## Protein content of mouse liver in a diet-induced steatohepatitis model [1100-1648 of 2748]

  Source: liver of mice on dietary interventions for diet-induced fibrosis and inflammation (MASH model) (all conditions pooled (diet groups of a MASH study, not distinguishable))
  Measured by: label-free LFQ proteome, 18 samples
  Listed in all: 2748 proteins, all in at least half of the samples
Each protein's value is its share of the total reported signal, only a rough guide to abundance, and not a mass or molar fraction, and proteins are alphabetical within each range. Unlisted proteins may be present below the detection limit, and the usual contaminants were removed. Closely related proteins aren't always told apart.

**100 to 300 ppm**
  Abca6 [Q8K441]
  Abcc2 [Q8VI47]
  Acaca [Q5SWU9]
  Acad10 [Q8K370]
  Acot4 [Q8BWN8]
  Adi1 [Q99JT9]
  Ahsa1 [Q8BK64]
  Ak4 [Q9WUR9]
  Akr1b1 [P45376]
  Akr1e2 [Q9DCT1]
  Alcam [Q61490]
  Amt [Q8CFA2]
  Anpep [P97449]
  Ap1g1 [P22892]
  Ap2m1 [P84091]
  Arf5 [P84084]
  Arf6 [P62331]
  Arhgdib [Q61599]
  Ascc2 [Q91WR3]
  Asgr2 [P24721]
  Atl2 [Q6PA06]
  Atp5mj [P56379]
  Atp6v0d1 [P51863]
  Azgp1 [Q64726]
  Bcl2l13 [P59017]
  Btf3l4 [Q9CQH7]
  Cald1 [E9QA15]
  Capn2 [O08529]
  Capns1 [O88456]
  Cbr4 [Q91VT4]
  Ccs [Q9WU84]
  Cd81 [P35762]
  Cdc37 [Q61081]
  Cdh2 [P15116]
  Cfh [P06909]
  Cisd3 [B1AR13]
  Ckap4 [Q8BMK4]
  Ckb [Q04447]
  Clic1 [Q9Z1Q5]
  Clta [O08585]
  Clu [Q06890]
  Cluh [Q5SW19]
  Col6a2 [Q02788]
  Cope [O89079]
  Cops2 [P61202]
  Cops3 [O88543]
  Coro1a [O89053]
  Cp [Q61147]
  Cpq [Q9WVJ3]
  Csrp1 [P97315]
  Ctnnb1 [Q02248]
  Ctnnd1 [P30999]
  Ctsa [P16675]
  Cyp4v2 [Q9DBW0]
  Ddc [O88533]
  Ddi2 [A2ADY9]
  Dglucy [Q8BH86]
  Dhrs7 [Q9CXR1]
  Dhx9 [O70133]
  Dusp3 [Q9D7X3]
  Efhd2 [Q9D8Y0]
  Ehd1 [Q9WVK4]
  Ehd3 [Q9QXY6]
  Eif3a [P23116]
  Eif3e [P60229]
  Eif3h [Q91WK2]
  Eif3j1/Eif3j2 [Q3UGC7]
  Eif3k [Q9DBZ5]
  Eif3l [Q8QZY1]
  Eif4g1 [Q6NZJ6]
  Eif5 [P59325]
  Elavl1 [P70372]
  Erap1 [Q9EQH2]
  Erh [P84089]
  Etf1 [Q8BWY3]
  F2 [P19221]
  Fahd2a [Q3TC72]
  Fam136a [Q9CR98]
  Fam162a [Q9D6U8]
  Fech [P22315]
  Fkbp4 [P30416]
  G3bp1 [P97855]
  Gale [Q8R059]
  Gda [Q9R111]
  Gfer [P56213]
  Glrx3 [Q9CQM9]
  Gpd1l [Q3ULJ0]
  Gphn [Q8BUV3]
  Gstm4 [Q8R5I6]
  H2-Q10 [P01898]
  H2az2/H2az1 [Q3THW5]
  Hectd1 [Q69ZR2]
  Hmgb2 [P30681]
  Hmgcs1 [Q8JZK9]
  Hnrnpl [Q8R081]
  Hnrnpm [Q9D0E1]
  Hsd3b5 [Q61694]
  Hspg2 [Q05793]
  Iars2 [Q8BIJ6]
  Idi1 [P58044]
  Igtp [Q9DCE9]
  Impa1 [O55023]
  Itpa [Q9D892]
  Iyd [Q9DCX8]
  Kgd4 [Q9CQX8]
  Khsrp [Q3U0V1]
  Kpnb1 [P70168]
  Lamp1 [P11438]
  Lamtor3 [O88653]
  Lasp1 [Q61792]
  Lmnb2 [P21619]
  Lta4h [P24527]
  Lum [P51885]
  Map2k1 [P31938]
  Mcee [Q9D1I5]
  Mecr [Q9DCS3]
  Mgll [O35678]
  Mix23 [Q8R3Q6]
  Mlec [Q6ZQI3]
  Mogs [Q80UM7]
  Mrps5 [Q99N87]
  Mycbp [Q9EQS3]
  Mydgf [Q9CPT4]
  Nap1l1 [P28656]
  Nap1l4 [Q78ZA7]
  Napa [Q9DB05]
  Naxd [Q9CZ42]
  Ndufa2 [Q9CQ75]
  Ndufa6 [Q9CQZ5]
  Ndufa7 [Q9Z1P6]
  Ndufb8 [Q9D6J5]
  Ndufs8 [Q8K3J1]
  Nras [P08556]
  Nsdhl [Q9R1J0]
  Nsfl1c [Q9CZ44]
  Nt5c [Q9JM14]
  Nudt12 [Q9DCN1]
  Nudt19 [P11930]
  Nup98 [Q6PFD9]
  Opa1 [P58281]
  Paics [Q9DCL9]
  Pcbd2 [Q9CZL5]
  Pcbp2 [Q61990]
  Pdlim5 [Q8CI51]
  Pdzk1 [Q9JIL4]
  Pgm3 [Q9CYR6]
  Pitpnb [P53811]
  Ppif [Q99KR7]
  Ppt1 [O88531]
  Prelp [Q9JK53]
  Prkar2a [P12367]
  Prxl2a [Q9CYH2]
  Psmb8 [P28063]
  Psmd14 [O35593]
  Psmd3 [P14685]
  Psmd8 [Q9CX56]
  Psmd9 [Q9CR00]
  Ptgr2 [Q8VDQ1]
  Ptgr3 [Q8BGC4]
  Rac2 [Q05144]
  Ranbp1 [P34022]
  Rbbp9 [O88851]
  Rmdn2 [Q8BSE0]
  Rnpep [Q8VCT3]
  Rtn4 [Q8K3G7]
  RTRAF [Q9CQE8]
  S100a13 [P97352]
  S100a6 [P14069]
  Sars1 [P26638]
  Scrn3 [Q3TMH2]
  Sdf2l1 [Q9ESP1]
  Septin11 [Q8C1B7]
  Septin7 [O55131]
  Sfxn2 [Q925N2]
  Slc25a11 [Q9CR62]
  Snrpa [Q62189]
  Snrpd3 [P62320]
  Sntb1 [Q99L88]
  Snu13 [Q9D0T1]
  Snx2 [Q9CWK8]
  Srp54 [P14576]
  Srp72 [F8VQC1]
  Srpra [Q9DBG7]
  Srsf7 [Q8BL97]
  Strap [Q9Z1Z2]
  Stt3a [P46978]
  Stt3b [Q3TDQ1]
  Stx4 [P70452]
  Syncrip [Q7TMK9]
  Taf15 [Q8BQ46]
  Tbca [P48428]
  Timm9 [Q9WV98]
  Tm9sf3 [Q9ET30]
  Tmed7 [E9Q7G1]
  Tmed9 [Q99KF1]
  Tomm70 [Q9CZW5]
  Tsfm [Q9CZR8]
  Tsn [Q62348]
  Twf1 [Q91YR1]
  Ubqln1 [Q8R317]
  Ubxn1 [Q922Y1]
  Ufc1 [Q9CR09]
  Ufm1 [P61961]
  Uso1 [Q9Z1Z0]
  Usp14 [Q9JMA1]
  Usp5 [P56399]
  Usp9x [P70398]
  Vps29 [Q9QZ88]
  Vwa5a [Q99KC8]

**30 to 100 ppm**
  A1cf [Q5YD48]
  Abcc6 [Q9R1S7]
  Acbd5 [Q5XG73]
  Acnat1 [A2AKK5]
  Acot8 [P58137]
  Acp6 [Q8BP40]
  Acsf3 [Q3URE1]
  Acsl4 [Q9QUJ7]
  Acsm3 [Q3UNX5]
  Actr1a [P61164]
  Actr1b [Q8R5C5]
  Acy1 [Q99JW2]
  Adh4 [Q9QYY9]
  Adsl [P54822]
  Afg3l2 [Q8JZQ2]
  Agpat2 [Q8K3K7]
  Ahcyl1/Ahcyl2 [Q80SW1]
  Aimp1 [P31230]
  Aldh16a1 [Q571I9]
  Anp32b [Q9EST5]
  Anxa1 [P10107]
  Anxa11 [P97384]
  Aox1 [O54754]
  Aox2 [Q5SGK3]
  Ap1m1 [P35585]
  Ap2s1 [P62743]
  Apex1 [P28352]
  Apip [Q9WVQ5]
  Apmap [Q9D7N9]
  Apob [E9Q414]
  Apoh [Q01339]
  Apol9b [Q8C7I4]
  Apoo [Q9DCZ4]
  Apool [Q78IK4]
  Aprt [P08030]
  Aqp1 [Q02013]
  Arfgef1 [G3X9K3]
  Arl1 [P61211]
  Arl6ip1 [Q9JKW0]
  Arl8b [Q9CQW2]
  Arpc5l [Q9D898]
  Asah1 [Q9WV54]
  Aspg [A0JNU3]
  Asph [Q8BSY0]
  Atad3a [Q925I1]
  Atp2a1 [Q8R429]
  Atp6v1b2 [P62814]
  Atp6v1e1 [P50518]
  Auh [Q9JLZ3]
  Bag3 [Q9JLV1]
  Blvra [Q9CY64]
  Bpgm [P15327]
  Btf3 [Q64152]
  C4b/C4a [P01029]
  C8g [Q8VCG4]
  Ca1 [P13634]
  Cacybp [Q9CXW3]
  Cad [B2RQC6]
  Cars1 [Q9ER72]
  Cbx3 [P23198]
  Cd47 [Q61735]
  Cdc42bpb [Q7TT50]
  Cdv3 [Q4VAA2]
  Cenpv [Q9CXS4]
  Cers2 [Q924Z4]
  Cfb [P04186]
  Chchd2 [Q9D1L0]
  Chchd4 [Q8VEA4]
  Clpp [O88696]
  Cmas [Q99KK2]
  Cnn3 [Q9DAW9]
  Col4a1 [P02463]
  Cops4 [O88544]
  Coro1b [Q9WUM3]
  Cpne3 [Q8BT60]
  Cpped1 [Q8BFS6]
  Crat [P47934]
  Crk [Q64010]
  Cryl1 [Q99KP3]
  Cryzl2 [Q3UNZ8]
  Csde1 [Q91W50]
  Csk [P41241]
  Csnk2b [P67871]
  Ctsl [P06797]
  Cutc [Q9D8X1]
  Cyp4a14 [O35728]
  Cyp8b1 [O88962]
  Czib [Q8BHG2]
  Dad1 [P61804]
  Dctn2 [Q99KJ8]
  Ddx6 [P54823]
  Dera [Q91YP3]
  Dnaja3 [Q99M87]
  Dnm1l [Q8K1M6]
  Dnm2 [P39054]
  Dync1i2 [O88487]
  Dynll1 [P63168]
  Dynlrb1 [P62627]
  Eif3d [O70194]
  Eif4a3 [Q91VC3]
  Eif4b [Q8BGD9]
  Eif4e [P63073]
  Eif5b [Q05D44]
  Endog [O08600]
  Enpep [P16406]
  Eps8l2 [Q99K30]
  Erp29 [P57759]
  Etnppl [Q8BWU8]
  FAM120A [Q6A0A9]
  Fbl [P35550]
  Fermt2 [Q8CIB5]
  Fkbp11 [Q9D1M7]
  Flna [Q8BTM8]
  G6pc1 [P35576]
  Gabarapl1/Gabarap [Q8R3R8]
  Galt [Q03249]
  Gars1 [Q9CZD3]
  Gart [Q64737]
  Gdi1 [P50396]
  Get3 [O54984]
  Gfm1 [Q8K0D5]
  Gfus [P23591]
  Ggcx [Q9QYC7]
  Gm2a [Q60648]
  Gmppb [Q8BTZ7]
  Gmps [Q3THK7]
  Gne [Q91WG8]
  Gsdmd [Q9D8T2]
  Gsn [P13020]
  Gusb [P12265]
  Hars1 [Q61035]
  Hdhd2 [Q3UGR5]
  Hdhd5 [Q91WM2]
  Hmbs [P22907]
  Hnrnpa0 [Q9CX86]
  Hnrnph2 [P70333]
  Hnrnpul2 [Q00PI9]
  Hrg [Q9ESB3]
  Hsd17b6 [Q9R092]
  Hsd17b7 [O88736]
  Hspa1b/Hspa1a [P17879]
  Hspb1 [P14602]
  Hsph1 [Q61699]
  Htatip2 [Q9Z2G9]
  Iars1 [Q8BU30]
  Ide [Q9JHR7]
  Idh3b [Q91VA7]
  Idh3g [P70404]
  Ido2 [Q8R0V5]
  Ifi47 [Q61635]
  Iqgap1 [Q9JKF1]
  Iscu [Q9D7P6]
  Itih2 [Q61703]
  Itih4 [A6X935]
  Jup [Q02257]
  Kars1 [Q99MN1]
  Khdrbs1 [Q60749]
  Kpna1 [Q60960]
  Kpna3 [O35344]
  L2hgdh [Q91YP0]
  L3hypdh [Q9CXA2]
  Lars1 [Q8BMJ2]
  Lgsn [Q8CIX8]
  Lmnb1 [P14733]
  Lpp [Q8BFW7]
  Lsm8 [Q6ZWM4]
  Lyplal1 [Q3UFF7]
  Macrod1 [Q922B1]
  Macroh2a1 [Q9QZQ8]
  Man1a1 [P45700]
  Man2a1 [P27046]
  Mapk1 [P63085]
  Marcks [P26645]
  Mars1 [Q68FL6]
  Matr3 [Q8K310]
  Mbl1 [P39039]
  Metap1 [Q8BP48]
  Metap2 [O08663]
  Mia2 [Q91ZV0]
  Mia3 [Q8BI84]
  Mpc1 [P63030]
  Mpdu1 [Q9R0Q9]
  Mrc1 [Q61830]
  Mrps6 [P58064]
  Mtdh [Q80WJ7]
  Mtnd5 [P03921]
  Mtpn [P62774]
  Mtx1 [P47802]
  Mtx2 [O88441]
  Mug2 [P28666]
  Myo1c [Q9WTI7]
  Naa50 [Q6PGB6]
  Nceh1 [Q8BLF1]
  Ndufa12 [Q7TMF3]
  Ndufb11 [O09111]
  Ndufb6 [Q3UIU2]
  Ndufs7 [Q9DC70]
  Nfu1 [Q9QZ23]
  Nln [Q91YP2]
  Nmt1 [O70310]
  Nop56 [Q9D6Z1]
  Npepl1 [Q6NSR8]
  Nploc4 [P60670]
  Nudcd2 [Q9CQ48]
  Nutf2 [P61971]
  Ociad1 [Q9CRD0]
  Ociad2 [Q9D8W7]
  Osbp [Q3B7Z2]
  Ostf1 [Q62422]
  Otub1 [Q7TQI3]
  Oxsm [Q9D404]
  P06330 (Ig heavy chain V region AC38 205.12)
  Pabpc4 [Q91YZ8]
  Pabpn1 [Q8CCS6]
  Pacsin3 [Q99JB8]
  Pafah1b1 [P63005]
  Pam16 [Q9CQV1]
  Parp9 [Q8CAS9]
  Parva [Q9EPC1]
  Pdap1 [Q3UHX2]
  Pdcd5 [P56812]
  Pdcd6 [P12815]
  Pdhx [Q8BKZ9]
  Pdlim1 [O70400]
  Pepd [Q11136]
  Pex11a [Q9Z211]
  Pex19 [Q8VCI5]
  Pfkl [P12382]
  Pgm2 [Q7TSV4]
  Pgp [Q8CHP8]
  Pigr [O70570]
  Pitpna [P53810]
  Pitrm1 [Q8K411]
  Plaa [P27612]
  Plg [P20918]
  Plin3 [Q9DBG5]
  Plpp3 [Q99JY8]
  Pmpcb [Q9CXT8]
  Pon2 [Q62086]
  Ppcs [Q8VDG5]
  Ppm1a [P49443]
  Ppm1b [P36993]
  Ppp1ca [P62137]
  Ppp2r5a [Q6PD03]
  Ppp5c [Q60676]
  Preb [Q9WUQ2]
  Prkaca [P05132]
  Prkar1a [Q9DBC7]
  Prpf19 [Q99KP6]
  Prpsap1 [Q9D0M1]
  Prrc1 [Q3UPH1]
  Psmb9 [P28076]
  Psmd5 [Q8BJY1]
  Pxmp2 [P42925]
  Pycr3 [Q9DCC4]
  Q5EBG8 (Uncharacterized protein C1orf50 homolog)
  Qars1 [Q8BML9]
  Rab8a [P55258]
  Rars1 [Q9D0I9]
  Rbbp4 [Q60972]
  Rbmxl1 [Q91VM5]
  Rbp1 [Q00915]
  Rdh16f2 [Q8VCY3]
  Rer1 [Q9CQU3]
  Retsat [Q64FW2]
  Rnf114 [Q9ET26]
  Rpl29 [P47915]
  Rsu1 [Q01730]
  Rtn4ip1 [Q924D0]
  Sacm1l [Q9EP69]
  Samhd1 [Q60710]
  Sbds [P70122]
  Scfd1 [Q8BRF7]
  Scly [Q9JLI6]
  Sec24d [Q6NXL1]
  Sec63 [Q8VHE0]
  Septin9 [Q80UG5]
  Sf1 [Q64213]
  Sgta [Q8BJU0]
  Sh3bgrl3 [Q91VW3]
  Slc16a1 [P53986]
  Slc22a1 [O08966]
  Slc22a30 [Q96LX3]
  Slco1a1 [Q9QXZ6]
  Slk [O54988]
  Snrpb/Snrpn [P27048]
  Snrpd2 [P62317]
  Snx3 [O70492]
  Snx5 [Q9D8U8]
  Spcs2 [Q9CYN2]
  Spcs3 [Q6ZWQ7]
  Sptbn1 [Q62261]
  Sptbn2 [Q68FG2]
  Sqor [Q9R112]
  Srm [Q64674]
  Srp14 [P16254]
  Srp68 [Q8BMA6]
  Srprb [P47758]
  Srsf1 [Q6PDM2]
  Srsf4 [Q8VE97]
  Srsf5 [O35326]
  Ssb [P32067]
  Ssr3 [Q9DCF9]
  Stard5 [Q9EPQ7]
  Stat1 [P42225]
  Stoml2 [Q99JB2]
  Sub1 [P11031]
  Sumo3 [Q9Z172]
  Syne1 [Q6ZWR6]
  Timm50 [Q9D880]
  Tjp1 [P39447]
  Tm9sf2 [P58021]
  Tmed5 [Q9CXE7]
  Tpd52l2 [Q9CYZ2]
  Tpm1 [Q8BP43]
  Tpp2 [Q64514]
  Tpr [F6ZDS4]
  Tsg101 [Q61187]
  Ttc39c [Q8VE09]
  Txndc12 [Q9CQU0]
  Tymp [Q99N42]
  U2af2 [P26369]
  Ube2d2 [P62838]
  Ube2i [P63280]
  Ube2k [P61087]
  Uchl3/Uchl4 [Q9JKB1]
  Ufl1 [Q8CCJ3]
  Ugt1a2 [P70691]
  Umps [P13439]
  Upf1 [Q9EPU0]
  Urad [Q283N4]
  Urod [P70697]
  Utrn [E9Q6R7]
  Vamp8 [O70404]
  Vat1 [Q62465]
  Vmp1 [Q99KU0]
  Vps26a [P40336]
  Vtn [P29788]
  Wars1 [P32921]
  Zmpste24 [Q80W54]